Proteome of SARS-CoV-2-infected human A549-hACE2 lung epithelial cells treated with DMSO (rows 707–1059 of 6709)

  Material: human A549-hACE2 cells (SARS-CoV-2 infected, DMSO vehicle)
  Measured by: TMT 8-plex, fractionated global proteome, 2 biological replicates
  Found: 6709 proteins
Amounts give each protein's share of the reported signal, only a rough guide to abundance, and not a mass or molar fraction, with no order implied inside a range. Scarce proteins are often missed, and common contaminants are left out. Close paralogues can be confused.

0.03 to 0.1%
  ACTB Actin, cytoplasmic 1
  AKR1C2 Aldo-keto reductase family 1 member C2
  ALDH9A1 4-trimethylaminobutyraldehyde dehydrogenase
  ANKHD1 Ankyrin repeat and KH domain-containing protein 1
  AP2A2 AP-2 complex subunit alpha-2
  AP2M1 AP-2 complex subunit mu
  API5 Apoptosis inhibitor 5
  APMAP Adipocyte plasma membrane-associated protein
  ASNS Asparagine synthetase [glutamine-hydrolyzing]
  BLVRA Biliverdin reductase A
  BZW1 eIF5-mimic protein 2
  CAPNS1 Calpain small subunit 1
  CAPRIN1 Caprin-1
  CAPZB F-actin-capping protein subunit beta
  CAVIN1 Caveolae-associated protein 1
  CUL3 Cullin-3
  DDX18 ATP-dependent RNA helicase DDX18
  DDX19A ATP-dependent RNA helicase DDX19A
  DDX6 Probable ATP-dependent RNA helicase DDX6
  DHX29 ATP-dependent RNA helicase DHX29
  DHX30 ATP-dependent RNA helicase DHX30
  DST Dystonin
  EIF3E Eukaryotic translation initiation factor 3 subunit E
  EIF3I Eukaryotic translation initiation factor 3 subunit I
  EML4 Echinoderm microtubule-associated protein-like 4
  EPB41L2 Band 4.1-like protein 2
  EXOSC10 Exosome complex component 10
  FABP5 Fatty acid-binding protein 5
  FLOT2 Flotillin-2
  GCLC Glutamate--cysteine ligase catalytic subunit
  GDI1 Rab GDP dissociation inhibitor alpha
  GOLGA3 Golgin subfamily A member 3
  GPD2 Glycerol-3-phosphate dehydrogenase, mitochondrial
  HP1BP3 Heterochromatin protein 1-binding protein 3
  IDH3A Isocitrate dehydrogenase [NAD] subunit alpha, mitochondrial
  ITGA3 Integrin alpha-3
  KIF4A Chromosome-associated kinesin KIF4A
  KNTC1 Kinetochore-associated protein 1
  LIG1 DNA ligase 1
  LRBA Lipopolysaccharide-responsive and beige-like anchor protein
  MAT2A S-adenosylmethionine synthase isoform type-2
  MIA3 Transport and Golgi organization protein 1 homolog
  MYL6 Myosin light polypeptide 6
  MYO5A Unconventional myosin-Va
  NAPA Alpha-soluble NSF attachment protein
  NCOR2 Nuclear receptor corepressor 2
  NIBAN2 Protein Niban 2
  NUP133 Nuclear pore complex protein Nup133
  NUP155 Nuclear pore complex protein Nup155
  NUP214 Nuclear pore complex protein Nup214
  OSBP Oxysterol-binding protein 1
  PDS5B Sister chromatid cohesion protein PDS5 homolog B
  PDXK Pyridoxal kinase
  PFKM ATP-dependent 6-phosphofructokinase, muscle type
  PNP Purine nucleoside phosphorylase
  POLR2B DNA-directed RNA polymerase II subunit RPB2
  PPA2 Inorganic pyrophosphatase 2, mitochondrial
  PPM1G Protein phosphatase 1G
  PPP1R12A Protein phosphatase 1 regulatory subunit 12A
  PPP2R2A Serine/threonine-protein phosphatase 2A 55 kDa regulatory subunit B alpha isoform
  PPP5C Serine/threonine-protein phosphatase 5
  PRDX5 Peroxiredoxin-5, mitochondrial
  PRPF40A Pre-mRNA-processing factor 40 homolog A
  PRPF6 Pre-mRNA-processing factor 6
  PSMA1 Proteasome subunit alpha type-1
  PSMA7 Proteasome subunit alpha type-7
  PSMD4 26S proteasome non-ATPase regulatory subunit 4
  RAB18 Ras-related protein Rab-18
  RAB3GAP2 Rab3 GTPase-activating protein non-catalytic subunit
  RAB6A Ras-related protein Rab-6A
  RCN2 Reticulocalbin-2
  RPL12 Large ribosomal subunit protein uL11
  RPL13 Large ribosomal subunit protein eL13
  RPL13A Large ribosomal subunit protein uL13
  RPL28 Large ribosomal subunit protein eL28
  RPS11 Small ribosomal subunit protein uS17
  SAMM50 Sorting and assembly machinery component 50 homolog
  SARS1 Serine--tRNA ligase, cytoplasmic
  SCRIB Protein scribble homolog
  SEC23A Protein transport protein Sec23A
  SEC23IP SEC23-interacting protein
  SEC24C Protein transport protein Sec24C
  SET/SETSIP Protein SET
  SLC25A11 Mitochondrial 2-oxoglutarate/malate carrier protein
  SLC25A13 Electrogenic aspartate/glutamate antiporter SLC25A13, mitochondrial
  SMARCA1 SWI/SNF-related matrix-associated actin-dependent regulator of chromatin subfamily A member 1
  SRP54 Signal recognition particle subunit SRP54
  SRRM2 Serine/arginine repetitive matrix protein 2
  SUPT5H Transcription elongation factor SPT5
  THOC2 THO complex subunit 2
  THOP1 Thimet oligopeptidase
  TP53BP1 TP53-binding protein 1
  TPP2 Tripeptidyl-peptidase 2
  TRIP11 Thyroid receptor-interacting protein 11
  TUBA4A Tubulin alpha-4A chain
  TUBB6 Tubulin beta-6 chain
  TXN Thioredoxin
  UBTF Nucleolar transcription factor 1
  UQCRB Cytochrome b-c1 complex subunit 7
  VAT1 Synaptic vesicle membrane protein VAT-1 homolog
  WASHC2C WASH complex subunit 2C
  WASHC5 WASH complex subunit 5

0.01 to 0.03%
  ABCC4 ATP-binding cassette sub-family C member 4
  ABCF1 ATP-binding cassette sub-family F member 1
  ACAT2 Acetyl-CoA acetyltransferase, cytosolic
  ACOT2 Acyl-coenzyme A thioesterase 2, mitochondrial
  ACSL4 Long-chain-fatty-acid--CoA ligase 4
  ACTR2 Actin-related protein 2
  ADSL Adenylosuccinate lyase
  ADSS2 Adenylosuccinate synthetase isozyme 2
  AGL Glycogen debranching enzyme
  AK2 Adenylate kinase 2, mitochondrial
  AKAP13 A-kinase anchor protein 13
  AKAP9 A-kinase anchor protein 9
  ALDH3A2 Aldehyde dehydrogenase family 3 member A2
  ALYREF THO complex subunit 4
  ANLN Anillin
  ANXA7 Annexin A7
  AP1M1 AP-1 complex subunit mu-1
  APEX1 DNA repair nuclease/redox regulator APEX1
  ARFGEF1 Brefeldin A-inhibited guanine nucleotide-exchange protein 1
  ARHGDIA Rho GDP-dissociation inhibitor 1
  ATP5F1C ATP synthase F(1) complex subunit gamma, mitochondrial
  ATP5PO ATP synthase peripheral stalk subunit OSCP, mitochondrial
  ATP6V1C1 V-type proton ATPase subunit C 1
  ATXN10 Ataxin-10
  ATXN2L Ataxin-2-like protein
  BAIAP2L1 BAR/IMD domain-containing adapter protein 2-like 1
  BCAM Basal cell adhesion molecule
  BCLAF1 Bcl-2-associated transcription factor 1
  BLMH Bleomycin hydrolase
  BUB3 Mitotic checkpoint protein BUB3
  BZW2 eIF5-mimic protein 1
  CALD1 Caldesmon
  CAMK2D Calcium/calmodulin-dependent protein kinase type II subunit delta
  CAPZA1 F-actin-capping protein subunit alpha-1
  CAPZA2 F-actin-capping protein subunit alpha-2
  CD2AP CD2-associated protein
  CDC5L Cell division cycle 5-like protein
  CDK1 Cyclin-dependent kinase 1
  CELF1 CUGBP Elav-like family member 1
  CFL2 Cofilin-2
  CHCHD3 MICOS complex subunit MIC19
  CHORDC1 Cysteine and histidine-rich domain-containing protein 1
  CIAPIN1 Anamorsin
  CLASP2 CLIP-associating protein 1
  CLPTM1 Putative lipid scramblase CLPTM1
  CLPX ATP-dependent clpX-like chaperone, mitochondrial
  COPE Coatomer subunit epsilon
  COTL1 Coactosin-like protein
  COX4I1 Cytochrome c oxidase subunit 4 isoform 1, mitochondrial
  CPT1A Carnitine O-palmitoyltransferase 1, liver isoform
  CRYZ Quinone oxidoreductase
  CSK Tyrosine-protein kinase CSK
  CSRP1 Cysteine and glycine-rich protein 1
  CTNNB1 Catenin beta-1
  CTPS1 CTP synthase 1
  CYB5R3 NADH-cytochrome b5 reductase 3
  CYCS Cytochrome c
  DBN1 Drebrin
  DDX24 ATP-dependent RNA helicase DDX24
  DDX42 ATP-dependent RNA helicase DDX42
  DDX54 ATP-dependent RNA helicase DDX54
  DECR1 2,4-dienoyl-CoA reductase [(3E)-enoyl-CoA-producing], mitochondrial
  DLD Dihydrolipoyl dehydrogenase, mitochondrial
  DNAJA2 DnaJ homolog subfamily A member 2
  DNAJB1 DnaJ homolog subfamily B member 1
  DTYMK Thymidylate kinase
  EFHD2 EF-hand domain-containing protein D2
  EIF3H Eukaryotic translation initiation factor 3 subunit H
  EIF3M Eukaryotic translation initiation factor 3 subunit M
  EIF4H Eukaryotic translation initiation factor 4H
  EIF5 Eukaryotic translation initiation factor 5
  ELAVL1 ELAV-like protein 1
  ENAH Protein enabled homolog
  ERC1 ELKS/Rab6-interacting/CAST family member 1
  ERCC6L DNA excision repair protein ERCC-6-like
  ERLIN2 Erlin-2
  ESD S-formylglutathione hydrolase
  EXOC4 Exocyst complex component 4
  EXOC5 Exocyst complex component 5
  FADS2 Acyl-CoA 6-desaturase
  FAM120A Constitutive coactivator of PPAR-gamma-like protein 1
  FANCI Fanconi anemia group I protein
  FBL rRNA 2'-O-methyltransferase fibrillarin
  FERMT2 Fermitin family homolog 2
  FLOT1 Flotillin-1
  FTO Alpha-ketoglutarate-dependent dioxygenase FTO
  FTSJ3 pre-rRNA 2'-O-ribose RNA methyltransferase FTSJ3
  FUBP3 Far upstream element-binding protein 3
  FUS RNA-binding protein FUS
  GBE1 1,4-alpha-glucan-branching enzyme
  GRHPR Glyoxylate reductase/hydroxypyruvate reductase
  HEATR5A HEAT repeat-containing protein 5A
  HMOX1 Heme oxygenase 1
  HNRNPAB Heterogeneous nuclear ribonucleoprotein A/B
  HNRNPDL Heterogeneous nuclear ribonucleoprotein D-like
  HNRNPH2 Heterogeneous nuclear ribonucleoprotein H2
  HNRNPH3 Heterogeneous nuclear ribonucleoprotein H3
  HPRT1 Hypoxanthine-guanine phosphoribosyltransferase
  HSPA4L Heat shock 70 kDa protein 4L
  HSPB1 Heat shock protein beta-1
  HTATSF1 17S U2 SnRNP complex component HTATSF1
  IDH3B Isocitrate dehydrogenase [NAD] subunit beta, mitochondrial
  IGF2BP3 Insulin-like growth factor 2 mRNA-binding protein 3
  IMPA1 Inositol monophosphatase 1
  ITGB5 Integrin beta-5
  KDM3B Lysine-specific demethylase 3B
  KIF11 Kinesin-like protein KIF11
  KIF13B Kinesin-like protein KIF13B
  KIF14 Kinesin-like protein KIF14
  KLC2 Kinesin light chain 2
  KPNA4 Importin subunit alpha-3
  LRRC47 Leucine-rich repeat-containing protein 47
  LRRFIP1 Leucine-rich repeat flightless-interacting protein 1
  MAP7 Ensconsin
  MARCKS Myristoylated alanine-rich C-kinase substrate
  METAP2 Methionine aminopeptidase 2
  MRE11 Double-strand break repair protein MRE11
  MRPS9 Small ribosomal subunit protein uS9m
  MTCL1 Microtubule cross-linking factor 1
  MTDH Protein LYRIC
  MTHFD1L Monofunctional C1-tetrahydrofolate synthase, mitochondrial
  MYLK Myosin light chain kinase, smooth muscle
  NACA Nascent polypeptide-associated complex subunit alpha, muscle-specific form
  NAXE NAD(P)H-hydrate epimerase
  NCAPG Condensin complex subunit 3
  NCAPH Condensin complex subunit 2
  NDUFA9 NADH dehydrogenase [ubiquinone] 1 alpha subcomplex subunit 9, mitochondrial
  NDUFV1 NADH dehydrogenase [ubiquinone] flavoprotein 1, mitochondrial
  NIT2 Omega-amidase NIT2
  NMT1 Glycylpeptide N-tetradecanoyltransferase 1
  NOLC1 Nucleolar and coiled-body phosphoprotein 1
  NOMO1 BOS complex subunit NOMO1
  NOP58 Nucleolar protein 58
  NSDHL Sterol-4-alpha-carboxylate 3-dehydrogenase, decarboxylating
  NT5C2 Cytosolic purine 5'-nucleotidase
  NUCB1 Nucleobindin-1
  OGA Protein O-GlcNAcase
  OTUB1 Ubiquitin thioesterase OTUB1
  PARN Poly(A)-specific ribonuclease PARN
  PC Pyruvate carboxylase, mitochondrial
  PCBP2 Poly(rC) binding protein 2
  PCYOX1 Prenylcysteine oxidase 1
  PDLIM7 PDZ and LIM domain protein 7
  PEPD Xaa-Pro dipeptidase
  PGM2 Phosphopentomutase
  PGM2L1 Glucose 1,6-bisphosphate synthase
  PIK3C2A Phosphatidylinositol 4-phosphate 3-kinase C2 domain-containing subunit alpha
  PIR Pirin
  PLXNB2 Plexin-B2
  PMM2 Phosphomannomutase 2
  PNN Pinin
  POLR1A DNA-directed RNA polymerase I subunit RPA1
  PPID Peptidyl-prolyl cis-trans isomerase D
  PPME1 Protein phosphatase methylesterase 1
  PPP2R5D Serine/threonine-protein phosphatase 2A 56 kDa regulatory subunit delta isoform
  PPP4R3A Serine/threonine-protein phosphatase 4 regulatory subunit 3A
  PRMT5 Protein arginine N-methyltransferase 5
  PRPF19 Pre-mRNA-processing factor 19
  PSMA2 Proteasome subunit alpha type-2
  PSMA4 Proteasome subunit alpha type-4
  PSMA5 Proteasome subunit alpha type-5
  PSMB5 Proteasome subunit beta type-5
  PSMD12 26S proteasome non-ATPase regulatory subunit 12
  PSME4 Proteasome activator complex subunit 4
  PSPC1 Paraspeckle component 1
  PTGES3 Prostaglandin E synthase 3
  PTGR1 Prostaglandin reductase 1
  PTMA Prothymosin alpha
  PTPN11 Tyrosine-protein phosphatase non-receptor type 11
  RAB10 Ras-related protein Rab-10
  RAB2A Ras-related protein Rab-2A
  RACGAP1 Rac GTPase-activating protein 1
  RAD23B UV excision repair protein RAD23 homolog B
  RAP1B/RAP1BL Ras-related protein Rap-1b
  RBM25 RNA-binding protein 25
  RCN1 Reticulocalbin-1
  RIF1 Telomere-associated protein RIF1
  RPA1 Replication protein A 70 kDa DNA-binding subunit
  RPL11 Large ribosomal subunit protein uL5
  RPL15 Large ribosomal subunit protein eL15
  RPL18A Large ribosomal subunit protein eL20
  RPL21 Large ribosomal subunit protein eL21
  RPL24 Large ribosomal subunit protein eL24
  RPL26 Large ribosomal subunit protein uL24
  RPLP2 Large ribosomal subunit protein P2
  RPS13 Small ribosomal subunit protein uS15
  RPS16 Small ribosomal subunit protein uS9
  RPS7 Small ribosomal subunit protein eS7
  RTN4 Reticulon
  RTRAF RNA transcription, translation and transport factor protein
  RUFY1 RUN and FYVE domain-containing protein 1
  SAR1A Small COPII coat GTPase SAR1A
  SBDS Ribosome maturation protein SBDS
  SCFD1 Sec1 family domain-containing protein 1
  SCRN1 Secernin-1
  SEC63 Translocation protein SEC63 homolog
  SEPTIN7 Septin-7
  SERPINB1 Leukocyte elastase inhibitor
  SERPINB6 Serpin B6
  SFXN1 Sideroflexin-1
  SGPL1 Sphingosine-1-phosphate lyase 1
  SKIC3 Superkiller complex protein 3
  SLC1A5 Neutral amino acid transporter B(0)
  SLC25A24 Mitochondrial adenyl nucleotide antiporter SLC25A24
  SNRNP70 U1 small nuclear ribonucleoprotein 70 kDa
  SNRPD2 Small nuclear ribonucleoprotein Sm D2
  SNX2 Sorting nexin-2
  SQSTM1 Sequestosome-1
  SRP14 Signal recognition particle 14 kDa protein
  SRSF6 Serine/arginine-rich splicing factor 6
  ST13/ST13P5/ST13P4 Hsc70-interacting protein
  STAT3 Signal transducer and activator of transcription 3
  STOML2 Stomatin-like protein 2, mitochondrial
  STT3A Dolichyl-diphosphooligosaccharide--protein glycosyltransferase subunit STT3A
  STT3B Dolichyl-diphosphooligosaccharide--protein glycosyltransferase subunit STT3B
  SUB1 Activated RNA polymerase II transcriptional coactivator p15
  SYMPK Symplekin
  TBCA Tubulin-specific chaperone A
  TBCD Tubulin-specific chaperone D
  TBCE Tubulin-specific chaperone E
  TBL2 Transducin beta-like protein 2
  TCEA1 Transcription elongation factor A protein 1
  TES Testin
  TFG Protein TFG
  TGFBI Transforming growth factor-beta-induced protein ig-h3
  THUMPD3 tRNA (guanine(6)-N(2))-methyltransferase THUMP3
  TKFC Triokinase/FMN cyclase
  TMED10 Transmembrane emp24 domain-containing protein 10
  TPM1 Tropomyosin 1
  TPT1 Translationally-controlled tumor protein
  TRIM25 E3 ubiquitin/ISG15 ligase TRIM25
  TUBA1C Tubulin alpha-1C chain
  TXNDC5 Thioredoxin domain-containing protein 5
  U2SURP U2 snRNP-associated SURP motif-containing protein
  UACA Uveal autoantigen with coiled-coil domains and ankyrin repeats
  UBE2N/UBE2NL Ubiquitin-conjugating enzyme E2 N
  UBE2O (E3-independent) E2 ubiquitin-conjugating enzyme
  UBR5 E3 ubiquitin-protein ligase UBR5
  UMPS Uridine 5'-monophosphate synthase
  USP10 Ubiquitin carboxyl-terminal hydrolase 10
  USP15 Ubiquitin carboxyl-terminal hydrolase 15
  USP24 Ubiquitin carboxyl-terminal hydrolase 24
  USP47 Ubiquitin carboxyl-terminal hydrolase 47
  UTP14A U3 small nucleolar RNA-associated protein 14 homolog A
  VCAN Versican core protein
  VDAC3 Non-selective voltage-gated ion channel VDAC3
  WNK1 Serine/threonine-protein kinase WNK1
  XPNPEP1 Xaa-Pro aminopeptidase 1
  XPO5 Exportin-5
  ZC3H15 Zinc finger CCCH domain-containing protein 15
  ZFR Zinc finger RNA-binding protein